**Sus scrofa CRMP1 (Collapsin response mediator protein 1)**

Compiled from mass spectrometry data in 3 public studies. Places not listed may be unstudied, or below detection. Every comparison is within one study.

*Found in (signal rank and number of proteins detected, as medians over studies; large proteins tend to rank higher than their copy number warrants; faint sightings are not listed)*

cerebral cortex — rank 81 of 4600 (1 study)
caudate nucleus — rank 120 of 5100 (1 study)
pituitary gland — rank 250 of 6400 (1 study)
pancreas — rank 3900 of 6000 (1 study)